# Protein abundance in untreated Escherichia coli K-12 cultures [1-286 of 858]

Whole-cell proteins were extracted from untreated Escherichia coli cultures and measured by label-free LC-MS/MS. These cultures were the untreated reference for experiments testing a cysteine-rich antimicrobial peptide from the greater celandine plant, Chelidonium majus.

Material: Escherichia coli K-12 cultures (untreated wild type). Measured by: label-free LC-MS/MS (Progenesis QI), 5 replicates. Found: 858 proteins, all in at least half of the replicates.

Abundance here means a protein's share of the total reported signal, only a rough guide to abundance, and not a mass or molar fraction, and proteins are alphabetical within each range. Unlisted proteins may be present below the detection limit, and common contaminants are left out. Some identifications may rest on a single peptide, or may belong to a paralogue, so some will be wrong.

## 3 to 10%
gene,protein
ompA,Outer membrane protein A
tufB,Elongation factor Tu 2

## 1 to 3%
gene,description
gapA,Glyceraldehyde-3-phosphate dehydrogenase A
gltA,Citrate synthase
groEL,Chaperonin GroEL
groES,Co-chaperonin GroES
hupA,DNA-binding protein HU-alpha
icd,Isocitrate dehydrogenase [NADP]
lpdA,Dihydrolipoyl dehydrogenase
mdh,Malate dehydrogenase
sucB,Dihydrolipoyllysine-residue succinyltransferase component of 2-oxoglutarate dehydrogenase complex
sucC,Succinate--CoA ligase [ADP-forming] subunit beta
sucD,Succinate--CoA ligase [ADP-forming] subunit alpha

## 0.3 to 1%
symbol,protein
acnB,Aconitate hydratase B
acpP,Acyl carrier protein
ahpC,Alkyl hydroperoxide reductase C
aspA,Aspartate ammonia-lyase
aspC,Aspartate aminotransferase
atpA,ATP synthase subunit alpha
atpD,ATP synthase subunit beta
atpE,ATP synthase subunit c
cspC,Cold shock-like protein CspC
cysK,Cysteine synthase A
djlB,Uncharacterized J domain-containing protein DjlB
dnaK,Chaperone protein DnaK
eno,Enolase
fabB,3-oxoacyl-[acyl-carrier-protein] synthase 1
fabI,Enoyl-[acyl-carrier-protein] reductase [NADH] FabI
fbaA,Fructose-bisphosphate aldolase class 2
fliC,Flagellin
fumA,"Fumarate hydratase class I, aerobic"
fusA,Elongation factor G
gcvT,Aminomethyltransferase
glyA,Serine hydroxymethyltransferase
hns,DNA-binding protein H-NS
hupB,DNA-binding protein HU-beta
mglB,D-galactose/methyl-galactoside binding periplasmic protein MglB
ndk,Nucleoside diphosphate kinase
oppA,Periplasmic oligopeptide-binding protein OppA
pal,Peptidoglycan-associated lipoprotein
pflB,Formate acetyltransferase 1
pgk,Phosphoglycerate kinase
ppsA,Phosphoenolpyruvate synthase
ridA,2-iminobutanoate/2-iminopropanoate deaminase
rplA,Large ribosomal subunit protein uL1
rplB,Large ribosomal subunit protein uL2
rplC,Large ribosomal subunit protein uL3
rplD,Large ribosomal subunit protein uL4
rplE,Large ribosomal subunit protein uL5
rplF,Large ribosomal subunit protein uL6
rplI,Large ribosomal subunit protein bL9
rplJ,Large ribosomal subunit protein uL10
rplK,Large ribosomal subunit protein uL11
rplL,Large ribosomal subunit protein bL12
rplO,Large ribosomal subunit protein uL15
rplP,Large ribosomal subunit protein uL16
rplQ,Large ribosomal subunit protein bL17
rplS,Large ribosomal subunit protein bL19
rplT,Large ribosomal subunit protein bL20
rplU,Large ribosomal subunit protein bL21
rplX,Large ribosomal subunit protein uL24
rpmC,Large ribosomal subunit protein uL29
rpoA,DNA-directed RNA polymerase subunit alpha
rpsA,Small ribosomal subunit protein bS1
rpsB,Small ribosomal subunit protein uS2
rpsC,Small ribosomal subunit protein uS3
rpsD,Small ribosomal subunit protein uS4
rpsE,Small ribosomal subunit protein uS5
rpsF,Small ribosomal subunit protein bS6
rpsG,Small ribosomal subunit protein uS7
rpsH,Small ribosomal subunit protein uS8
rpsI,Small ribosomal subunit protein uS9
rpsJ,Small ribosomal subunit protein uS10
rpsK,Small ribosomal subunit protein uS11
rpsM,Small ribosomal subunit protein uS13
rpsQ,Small ribosomal subunit protein uS17
rpsT,Small ribosomal subunit protein bS20
sdhA,Succinate dehydrogenase flavoprotein subunit
sdhB,Succinate dehydrogenase iron-sulfur subunit
sodB,Superoxide dismutase [Fe]
sucA,2-oxoglutarate dehydrogenase E1 component
tig,Trigger factor
tpx,Thiol peroxidase
trpB,Tryptophan synthase beta chain
tsf,Elongation factor Ts
uspA,Universal stress protein A
yggM,Uncharacterized protein YggM

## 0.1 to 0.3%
gene,name
accB,Biotin carboxyl carrier protein of acetyl-CoA carboxylase
aceA,Isocitrate lyase
aceE,Pyruvate dehydrogenase E1 component
aceF,Dihydrolipoyllysine-residue acetyltransferase component of pyruvate dehydrogenase complex
ackA,Acetate kinase
acs,Acetyl-coenzyme A synthetase
adk,Adenylate kinase
aldA,Lactaldehyde dehydrogenase
arnB,UDP-4-amino-4-deoxy-L-arabinose--oxoglutarate aminotransferase
asd,Aspartate-semialdehyde dehydrogenase
atpB,ATP synthase subunit a
atpC,ATP synthase epsilon chain
atpF,ATP synthase subunit b
atpG,ATP synthase gamma chain
atpH,ATP synthase subunit delta
bcsC,Cellulose synthase operon protein C
carA,Carbamoyl phosphate synthase small chain
carB,Carbamoyl phosphate synthase large chain
citC,[Citrate [pro-3S]-lyase] ligase
clpB,Chaperone protein ClpB
crp,DNA-binding transcriptional dual regulator CRP
crr,PTS system glucose-specific EIIA component
cspE,Cold shock-like protein CspE
csrD,RNase E specificity factor CsrD
cyoA,Cytochrome bo(3) ubiquinol oxidase subunit 2
cyoB,Cytochrome bo(3) ubiquinol oxidase subunit 1
dadA,D-amino acid dehydrogenase
dksA,RNA polymerase-binding transcription factor DksA
eco,Ecotin
efp,Elongation factor P
fabA,3-hydroxydecanoyl-[acyl-carrier-protein] dehydratase
fabD,Malonyl CoA-acyl carrier protein transacylase
fabF,3-oxoacyl-[acyl-carrier-protein] synthase 2
fabG,3-oxoacyl-[acyl-carrier-protein] reductase FabG
fkpA,FKBP-type peptidyl-prolyl cis-trans isomerase FkpA
frr,Ribosome-recycling factor
gcvH,Glycine cleavage system H protein
gcvP,Glycine dehydrogenase (decarboxylating)
gldA,Glycerol dehydrogenase
glmS,Glutamine--fructose-6-phosphate aminotransferase [isomerizing]
glnH,Glutamine-binding periplasmic protein
gltI,Glutamate/aspartate import solute-binding protein
gmhA,Phosphoheptose isomerase
gnd,"6-phosphogluconate dehydrogenase, decarboxylating"
gpmA,"2,3-bisphosphoglycerate-dependent phosphoglycerate mutase"
grxD,Glutaredoxin 4
iraP,Anti-adapter protein IraP
iscS,Cysteine desulfurase IscS
katG,Catalase-peroxidase
kbl,2-amino-3-ketobutyrate coenzyme A ligase
kdsA,2-dehydro-3-deoxyphosphooctonate aldolase
maeB,NADP-dependent malic enzyme
malE,Maltose/maltodextrin-binding periplasmic protein
minD,Septum site-determining protein MinD
pckA,Phosphoenolpyruvate carboxykinase (ATP)
pepD,Cytosol non-specific dipeptidase
plsC,1-acyl-sn-glycerol-3-phosphate acyltransferase
pnp,Polyribonucleotide nucleotidyltransferase
ppiB,Peptidyl-prolyl cis-trans isomerase B
ppiD,Periplasmic chaperone PpiD
prs,Ribose-phosphate pyrophosphokinase
pta,Phosphate acetyltransferase
ptsH,Phosphocarrier protein HPr
purA,Adenylosuccinate synthetase
purC,Phosphoribosylaminoimidazole-succinocarboxamide synthase
purM,Phosphoribosylformylglycinamidine cyclo-ligase
putA,Bifunctional protein PutA
pykA,Pyruvate kinase II
pyrH,Uridylate kinase
raiA,Ribosome-associated inhibitor A
rbsB,Ribose import binding protein RbsB
rplM,Large ribosomal subunit protein uL13
rplN,Large ribosomal subunit protein uL14
rplR,Large ribosomal subunit protein uL18
rplV,Large ribosomal subunit protein uL22
rplW,Large ribosomal subunit protein uL23
rplY,Large ribosomal subunit protein bL25
rpmA,Large ribosomal subunit protein bL27
rpmB,Large ribosomal subunit protein bL28
rpmD,Large ribosomal subunit protein uL30
rpmE,Large ribosomal subunit protein bL31
rpmF,Large ribosomal subunit protein bL32
rpmG,Large ribosomal subunit protein bL33
rpoB,DNA-directed RNA polymerase subunit beta
rpoC,DNA-directed RNA polymerase subunit beta'
rpsL,Small ribosomal subunit protein uS12
rpsN,Small ribosomal subunit protein uS14
rpsO,Small ribosomal subunit protein uS15
rpsP,Small ribosomal subunit protein bS16
rpsR,Small ribosomal subunit protein bS18
rpsS,Small ribosomal subunit protein uS19
rpsU,Small ribosomal subunit protein bS21
sdhC,Succinate dehydrogenase cytochrome b556 subunit
secB,Protein-export protein SecB
skp,Chaperone protein Skp
slyD,FKBP-type peptidyl-prolyl cis-trans isomerase SlyD
speB,Agmatinase
sspA,Stringent starvation protein A
talB,Transaldolase B
tdh,L-threonine 3-dehydrogenase
tktA,Transketolase 1
tnaA,Tryptophanase
tpiA,Triosephosphate isomerase
trpA,Tryptophan synthase alpha chain
trpE,Anthranilate synthase component 1
trpGD,Bifunctional protein TrpGD
trxA,Thioredoxin 1
trxB,Thioredoxin reductase
upp,Uracil phosphoribosyltransferase
uspF,Universal stress protein F
uspG,Universal stress protein UP12
yajC,Sec translocon accessory complex subunit YajC
yjhX,UPF0386 protein YjhX
yncE,Uncharacterized protein YncE
yphG,Uncharacterized protein YphG
zapB,Cell division protein ZapB

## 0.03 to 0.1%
gene name,name
accA,Acetyl-coenzyme A carboxylase carboxyl transferase subunit alpha
accC,Biotin carboxylase
accD,Acetyl-coenzyme A carboxylase carboxyl transferase subunit beta
alaS,Alanine--tRNA ligase
asnS,Asparagine--tRNA ligase
bamB,Outer membrane protein assembly factor BamB
clpP,ATP-dependent Clp protease proteolytic subunit
cstA,Peptide transporter CstA
cydA,Cytochrome bd-I ubiquinol oxidase subunit 1
dadX,"Alanine racemase, catabolic"
dapA,4-hydroxy-tetrahydrodipicolinate synthase
dapD,"2,3,4,5-tetrahydropyridine-2,6-dicarboxylate N-succinyltransferase"
dcrB,Inner membrane lipoprotein DcrB
degP,Periplasmic serine endoprotease DegP
deoD,Purine nucleoside phosphorylase DeoD-type
dps,DNA protection during starvation protein
efeO,Iron uptake system component EfeO
ettA,Energy-dependent translational throttle protein EttA
fadI,3-ketoacyl-CoA thiolase FadI
fbp,"Fructose-1,6-bisphosphatase class 1"
fklB,FKBP-type 22 kDa peptidyl-prolyl cis-trans isomerase
ftnA,Bacterial non-heme ferritin
ftsZ,Cell division protein FtsZ
galU,UTP--glucose-1-phosphate uridylyltransferase
gltX,Glutamate--tRNA ligase
gnsB,Protein GnsB
grcA,Autonomous glycyl radical cofactor
greA,Transcription elongation factor GreA
grpE,Protein GrpE
gstA,Glutathione S-transferase GstA
guaA,GMP synthase [glutamine-hydrolyzing]
hemL,"Glutamate-1-semialdehyde 2,1-aminomutase"
hisB,Histidine biosynthesis bifunctional protein HisB
hisC,Histidinol-phosphate aminotransferase
hisF,Imidazole glycerol phosphate synthase subunit HisF
hisG,ATP phosphoribosyltransferase
hpf,Ribosome hibernation promoting factor
hslU,ATP-dependent protease ATPase subunit HslU
htpG,Chaperone protein HtpG
ihfA,Integration host factor subunit alpha
ihfB,Integration host factor subunit beta
infB,Translation initiation factor IF-2
infC,Translation initiation factor IF-3
lplA,Lipoate-protein ligase A
lpp,Major outer membrane lipoprotein Lpp
lrp,Leucine-responsive regulatory protein
lysS,Lysine--tRNA ligase
manA,Mannose-6-phosphate isomerase
metK,S-adenosylmethionine synthase
metQ,D-methionine-binding lipoprotein MetQ
mfd,Transcription-repair-coupling factor
murG,UDP-N-acetylglucosamine--N-acetylmuramyl-(pentapeptide) pyrophosphoryl-undecaprenol N-acetylglucosamine transferase
nuoC,NADH-quinone oxidoreductase subunit C/D
nupX,Putative nucleoside permease NupX
ompR,DNA-binding dual transcriptional regulator OmpR
pheT,Phenylalanine--tRNA ligase beta subunit
potD,Spermidine/putrescine-binding periplasmic protein
proS,Proline--tRNA ligase
purB,Adenylosuccinate lyase
purF,Amidophosphoribosyltransferase
purH,Bifunctional purine biosynthesis protein PurH
purL,Phosphoribosylformylglycinamidine synthase
putP,Sodium/proline symporter
recA,Protein RecA
ribE,"6,7-dimethyl-8-ribityllumazine synthase"
rpoD,RNA polymerase sigma factor RpoD
rpoZ,DNA-directed RNA polymerase subunit omega
sdhD,Succinate dehydrogenase hydrophobic membrane anchor subunit
serC,Phosphoserine aminotransferase
serS,Serine--tRNA ligase
sthA,Soluble pyridine nucleotide transhydrogenase
thrS,Threonine--tRNA ligase
tmaR,Pole-localizer protein TmaR
tolA,Tol-Pal system protein TolA
tolB,Tol-Pal system protein TolB
trpC,Tryptophan biosynthesis protein TrpCF
trpS,Tryptophan--tRNA ligase
uspE,Universal stress protein E
yajG,Uncharacterized lipoprotein YajG
yajQ,Nucleotide-binding protein YajQ
ychF,Ribosome-binding ATPase YchF
yjdM,Protein YjdM
zapG,Z-ring associated protein G

The most abundant proteins are the translation factor EF-Tu, the outer membrane porin OmpA and the nucleoid protein HU-alpha. Citric acid cycle enzymes (isocitrate dehydrogenase, malate dehydrogenase, succinyl-CoA ligase, 2-oxoglutarate dehydrogenase components, citrate synthase), the GroEL/GroES chaperonin and many ribosomal proteins are also near the top.